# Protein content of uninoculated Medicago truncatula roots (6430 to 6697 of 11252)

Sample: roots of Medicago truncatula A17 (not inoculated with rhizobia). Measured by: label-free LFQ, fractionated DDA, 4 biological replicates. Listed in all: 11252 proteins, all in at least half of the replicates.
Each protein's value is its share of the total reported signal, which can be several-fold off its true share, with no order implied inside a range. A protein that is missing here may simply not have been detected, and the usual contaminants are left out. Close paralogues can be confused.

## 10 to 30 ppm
- 11405461 (Cinnamyl alcohol dehydrogenase-like protein)
- 11406532 (Matrix metalloproteinase)
- 11407869 (Lipid transfer protein)
- 11408921 (Myosin heavy chain-like protein)
- 11408999 (Endoplasmic oxidoreductin protein)
- 11409887 (Anion transporter 4)
- 11409998 (Matrix metalloproteinase)
- 11410764 (Proteasome subunit beta)
- 11411447 (Putative ribonuclease T(2))
- 11411515 (DUF150 family protein)
- 11411739 (RNA recognition motif)
- 11411805 (SAC3/GANP/Nin1/mts3/eIF-3 p25 family protein)
- 11411965 (Phototropic-responsive NPH3 family protein)
- 11412102 (Putative folate receptor)
- 11413435 (MYB transcription factor MYB48)
- 11413802 (Protein transport protein Sec61 subunit beta)
- 11413892 (Pollen Ole e I family allergen)
- 11414826 (MKS1-like protein)
- 11415122 (CCAAT-binding factor)
- 11415181 (LRR receptor-like kinase family protein)
- 11415255 (Plant/F1M20-13 protein)
- 11415324 (Peroxidase)
- 11415386 (Translation elongation factor EF-2 subunit)
- 11415551 (Misato segment II myosin-like domain protein)
- 11416539 (Lipid transfer protein)
- 11416646 (MBOAT (Membrane bound O-acyl transferase) family protein, putative)
- 11417783 (Eukaryotic translation initiation factor 1A-like protein)
- 11418724 (Protein resurrection protein, putative)
- 11419093 (DUF640 family protein)
- 11419256 (tRNA (adenine(58)-N(1))-methyltransferase non-catalytic subunit TRM6)
- 11419640 (Uncharacterized protein)
- 11421484 (DEAD-box ATP-dependent RNA helicase)
- 11422027 (GRAS family transcription factor)
- 11423033 (Organic cation/carnitine transporter-like protein)
- 11424205 (DUF639 family protein)
- 11424671 (E3 ubiquitin-protein ligase RING1-like protein)
- 11424811 (LRR receptor-like kinase family protein)
- 11424985 (Anaphase-promoting complex subunit 1)
- 11425153 (Putative non-specific protein-tyrosine kinase RLK-Pelle-LRR-V family)
- 11425207 (Putative ribosomal protein S30Ae/sigma 54 modulation protein)
- 11425443 (Metaxin)
- 11425947 (Auxin efflux carrier family protein)
- 11426558 (Uncharacterized protein)
- 11427059 (S-acyltransferase)
- 11428104 (Branched chain alpha-keto acid dehydrogenase E1 beta subunit)
- 11428624 (Anaphase promoting complex subunit 8)
- 11428715 (Putative molybdopterin-synthase adenylyltransferase)
- 11429830 (BEACH domain LvsC-like protein, putative)
- 11430346 (Chlorophyll a-b binding protein, chloroplastic)
- 11430649 (Phosphatidate phosphatase LPIN3-like protein)
- 11430739 (Kanadaptin-like protein)
- 11430773 (Receptor-like kinase)
- 11430849 (DEAD-box ATP-dependent RNA helicase)
- 11431706 (Peroxidase)
- 11431859 (Got1/SFT2-like vescicle transporter family protein)
- 11431922 (Protein phosphatase 2C family protein)
- 11432237 (Peptidylprolyl isomerase)
- 11432980 (Glutathione peroxidase)
- 11433215 (Digalactosyldiacylglycerol synthase)
- 11433399 (Chloride conductance regulatory protein ICln protein)
- 11433869 (Carbonic anhydrase)
- 11434073 (Putative vacuolar protein sorting-associated protein 17, Vps17)
- 11434131 (Serine kinase-like protein)
- 11434344 (LisH/CRA/RING-U-box protein)
- 11434769 (Late embryogenesis abundant protein)
- 11435251 (Chitinase (Class IV) / Hevein)
- 11435272 (Iron-sulfur cluster assembly protein IscA)
- 11435581 (Lactoylglutathione lyase-like protein)
- 11435628 (50S ribosomal protein L19-2)
- 11435865 (Cytochrome P450 family protein)
- 11435988 (RING-type E3 ubiquitin transferase)
- 11436006 (Coiled-coil vesicle tethering-like protein, putative)
- 11436303 (Putative Rab-GTPase-TBC domain-containing protein)
- 11436629 (Copper ion-binding protein, putative)
- 11436946 (Putative cellular retinaldehyde binding/alpha-tocopherol transport, CRAL/TRIO)
- 11437276 (Putative transferase)
- 11437317 (Putative selenoprotein, Rdx type)
- 11438231 (Mechanosensitive ion channel protein)
- 11438654 (DnaJ-class molecular chaperone)
- 11439119 (S-adenosylmethionine-dependent methyltransferase, putative)
- 11439257 (Putative rRNA methyltransferase)
- 11440123 (Histone acetyltransferase HAC-like protein, putative)
- 11440451 (Nudix hydrolase domain-containing protein)
- 11440795 (Putative transcription factor WD40-like family)
- 11441096 (12-oxophytodienoate reductase-like protein)
- 11441517 (Dicarboxylate carrier protein)
- 11442551 (Putative RNA helicase)
- 11442775 (DNA-directed RNA polymerase II)
- 11443267 (Serine/Threonine kinase family protein)
- 11443291 (ARID/bright DNA-binding domain protein)
- 11443540 (Putative transcription factor Hap3/NF-YB family)
- 11443836 (Phospholipase A1)
- 11444548 (Glycoside hydrolase family 2 protein)
- 11445459 (NBS-LRR type disease resistance protein)
- 11445637 (Glucan endo-1,3-beta-glucosidase-like protein)
- 11446401 (Putative polyribonucleotide nucleotidyltransferase)
- 11446444 (Magnesium transporter)
- 25479658 (ATP synthase F1 complex assembly factor 2, putative)
- 25480363 (Stress responsive A/B barrel domain protein)
- 25480542 (DNA topoisomerase I)
- 25480577 (UDP-glucosyltransferase)
- 25480870 (50S ribosomal protein L6)
- 25482083 (Plant-specific B3-DNA-binding domain protein)
- 25482107 (Peroxisomal biogenesis factor 11 family protein)
- 25482212 (Complex 1 protein, LYR family protein)
- 25482811 (Putative transcription factor C2H2 family)
- 25483154 (Guanine nucleotide-binding-like protein)
- 25483306 (Putative angiotensin-converting enzyme 2)
- 25484062 (Receptor Serine/Threonine kinase)
- 25484321 (Iron-sulfur nubpl-like protein)
- 25485005 (Putative transcription factor WD40-like family)
- 25485314 (Pre-mRNA-processing 40A-like protein)
- 25485375 (Alpha-L-fucosidase-like protein)
- 25485422 (Na+/H+ antiporter)
- 25485698 (Methionyl-tRNA synthetase)
- 25485742 (Protein phosphatase 2C-like protein)
- 25485902 (Nitric oxide synthase interacting protein)
- 25485938 (Callose synthase-like protein)
- 25486345 (50S ribosomal protein L7/L12)
- 25486561 (Flavin-containing monooxygenase)
- 25487026 (SNARE-associated-like protein)
- 25488131 (Isoleucine-tRNA ligase)
- 25488436 (COBRA-like protein)
- 25488484 (Uncharacterized protein)
- 25489422 (Phosphoglycerate/bisphosphoglycerate mutase family protein)
- 25489477 (Methyltransferase)
- 25489619 (Cysteine proteinase superfamily protein)
- 25490187 (CBS domain protein)
- 25490297 (GDP-fucose O-fucosyltransferase-like protein)
- 25490298 (DUF760 family protein)
- 25490564 (Putative transcription factor WD40-like family)
- 25490736 (Transmembrane protein, putative)
- 25490984 (Putative Rab3 GTPase-activating protein catalytic subunit)
- 25491229 (F-box/kelch-repeat plant protein)
- 25492293 (Protein HIRA)
- 25493016 (U6 snRNA-associated Sm-like protein LSm8)
- 25493265 (Putative amidase)
- 25493429 (Pectin lyase superfamily protein)
- 25493763 (Inositol-tetrakisphosphate 1-kinase)
- 25494057 (Clathrin adaptor complexes medium subunit family protein)
- 25494101 (Pathogenesis-related protein bet V I family protein)
- 25494439 (Uncharacterized protein)
- 25495223 (Putative transcription factor WD40-like family)
- 25495558 (Pmr5/Cas1p GDSL/SGNH-like acyl-esterase family protein)
- 25496775 (Cyclin-dependent kinase)
- 25497231 (Putative transcription factor C3H family)
- 25498305 (Purple acid phosphatase)
- 25498922 (DUF1279 family protein)
- 25499413 (Putative nucleotide-binding alpha-beta plait domain-containing protein)
- 25499636 (Photosystem II reaction center PsbP family protein)
- 25499667 (Epoxide hydrolase)
- 25500453 (Chaperonin CPN60-like protein)
- 25500750 (rRNA processing/ribosome biogenesis protein)
- 25500882 (Acyl-CoA thioesterase)
- 25501002 (Nucleotidyltransferase family protein)
- 25501437 (Plant poly(A)+ RNA export protein)
- 25501540 (Serine/Threonine kinase family protein)
- 25501722 (Lipoxygenase)
- 25502551 (Root cap/late embryogenesis-like protein)
- 25502799 (Uncharacterized protein)
- 25502901 (Multi-copper oxidase-like protein)
- A0A072TNV0 (1-phosphatidylinositol-3-phosphate 5-kinase)
- A0A072U1X8 (Riboflavin biosynthesis protein RibD)
- A0A072U4L7 (Putative histidine kinase-like ATPase domain-containing protein)
- A0A072U533 (Clathrin adaptor complexes medium subunit family protein)
- A0A072UG00 (Calcium-transporting ATPase)
- A0A072UI74 (Protein SCAR)
- A0A072UJJ8 (Phosphoinositide phosphatase SAC4)
- A0A072UQH9 (Histone deacetylase superfamily protein)
- A0A072UTB1 (Golgi SNAP receptor complex member 1)
- A0A072UXY9 (Sec1-like protein)
- A0A072V1K2 (Diacylglycerol kinase)
- A0A072VCX1 (GTP-binding protein Obg/CgtA protein)
- A0A072VD50 (O-acyltransferase (WSD1-like) family protein)
- A0A072VD58 (CCT motif protein)
- A0A072VMK3 (Zinc finger C-x8-C-x5-C-x3-H type protein)
- A0A072VQ01 (MEF2BNB-like protein)
- A0A072VQH8 (Calmodulin-binding heat-shock protein)
- A0A072VRL0 (DnaJ heat shock amino-terminal domain protein)
- A0A072VRS8 (Phosphatidylserine synthase)
- A0A072VYL4 (Pectin acetylesterase)
- A0A072VZB1 (3-phosphoinositide-dependent kinase)
- A2Q4J2 (AAA ATPase, central region)
- A2Q6F8 (AAA ATPase, central region)
- AIH (Agmatine deiminase)
- B7FHY0 (Ribosomal protein L10 family protein)
- G7I4W3 (Casein kinase I-like protein)
- G7I766 (Phosphotransferase)
- G7I832 (Nucleolar GTPase, putative)
- G7IDI6 (Nuclear pore complex protein NUP1-like)
- G7IE70 (Transcription factor jumonji (JmjC) domain protein)
- G7IEI1 (Putative SAP30-binding protein)
- G7IG10 (Component of IIS longevity pathway SMK-1 domain protein)
- G7INN6 (TCP family transcription factor)
- G7IRI2 (E3 ubiquitin-protein ligase RHF2A-like protein)
- G7IRZ7 (Putative mitochondrial 28S ribosomal protein S34)
- G7IXL2 (AT hook motif protein)
- G7J2C1 (Cytosolic endo-beta-N-acetylglucosaminidase)
- G7J2C4 (Autophagy-related protein)
- G7J354 (Putative coilin)
- G7J544 (Putative Ulp1 peptidase)
- G7J6S2 (Polypyrimidine tract-binding-like protein)
- G7J865 (Putative adenosinetriphosphatase)
- G7JBL9 (2-oxoisovalerate dehydrogenase E1 component, alpha subunit)
- G7JEA0 (Putative alpha,alpha-trehalose-phosphate synthase (UDP-forming), Trehalose-phosphatase)
- G7JJY6 (Beta-1,4-xylosyltransferase IRX10L-like protein, putative)
- G7JKX4 (Histone deacetylase)
- G7JLW2 (mRNA capping enzyme, putative)
- G7JMH6 (Peptidyl-prolyl cis-trans isomerase D)
- G7JN01 (Group 1 family glycosyltransferase)
- G7JSW4 (Receptor-like serine/threonine-protein kinase)
- G7JVZ3 (Thylakoid lumenal protein)
- G7JYP6 (Transmembrane protein, putative)
- G7JYY1 (Amine oxidase)
- G7K4D4 (Serine/Threonine-kinase WNK11-like protein)
- G7K577 (Transducin family protein/WD-40 repeat protein)
- G7K9A7 (Cytochrome P450 97B1)
- G7KDM7 (GTP-binding ERG-like protein)
- G7KF80 (Putative E3 ubiquitin-protein ligase MARCH)
- G7KPV7 (AAA-type ATPase family protein/ankyrin repeat protein)
- G7LCL2 (1-aminocyclopropane-1-carboxylate oxidase-like protein)
- G7LE30 (Putative small monomeric GTPase)
- G7LEM5 (GPN-loop GTPase 2)
- G7LET0 (Divergent CRAL/TRIO domain protein)
- G7LEZ7 (Chromosome condensation regulator RCC1 repeat protein)
- G7LHN4 (Sulfotransferase)
- I3S5D8 (Transmembrane protein, putative)
- MTR_0004s0480 (LUC7 amino-terminal protein)
- MTR_1g022235 (Flavodoxin family protein)
- MTR_1g035190 (Cytochrome P450 family 71 protein)
- MTR_1g055300 (Fe-S protein assembly co-chaperone HscB)
- MTR_1g073860 (AT-hook motif nuclear-localized protein)
- MTR_1g088410 (Gamma-tubulin complex component)
- MTR_1g096980 (Uncharacterized protein)
- MTR_1g484850 (DNA-binding protein)
- MTR_2g018350 (ABC transporter B family protein)
- MTR_2g090055 (Formiminotransferase-cyclodeaminase-like protein)
- MTR_3g054130 (EPS15-like domain protein)
- MTR_3g070410 (ABC1 plant-like protein, putative)
- MTR_3g105925 (Putative exosome-associated factor Rrp47/DNA strand repair C1D)
- MTR_3g111330 (Zinc-binding dehydrogenase family oxidoreductase)
- MTR_4g021755 (RHOMBOID-like protein)
- MTR_4g063930 (Kinase 1B)
- MTR_4g081950 (Expansin)
- MTR_4g094705 (E3 ubiquitin-protein ligase UPL1-like protein)
- MTR_5g028750 (CC-NBS-LRR resistance protein, putative)
- MTR_5g039690 (Putative ran-interacting Mog1 protein)
- MTR_5g045910 (LRR receptor-like kinase family protein)
- MTR_5g055170 (Amino-terminal domain cyclin)
- MTR_5g081810 (Laccase)
- MTR_5g087910 (Adenylate kinase isoenzyme 6 homolog)
- MTR_5g090760 (F0F1-type ATP synthase, epsilon subunit)
- MTR_5g094340 (Calcium-dependent lipid-binding (CaLB domain) family protein)
- MTR_5g094740 (CBS domain protein/transporter associated domain protein)
- MTR_6g035315 (Transcription factor)
- MTR_6g087140 (Ninja-family protein mc410)
- MTR_7g021000 (Disease resistance protein (CC-NBS-LRR class) family protein)
- MTR_7g082140 (Peptidase M50B-like protein)
- MTR_7g084880 (Transportin-like protein)
- MTR_7g100790 (IQ calmodulin-binding motif protein)
- MTR_7g114850 (tRNA pseudouridine synthase)
- MTR_8g009640 (Multidrug resistance protein ABC transporter family protein)
- MTR_8g027425 (Transducin family protein/WD-40 repeat protein)
- MTR_8g081640 (Putative transcription factor C3H family)
- rpl20 (50S ribosomal protein L20)
- rps16-2 (30S ribosomal S16-like protein)
- rps2 (30S ribosomal protein S2)
- TOP6A (DNA topoisomerase 6 subunit A)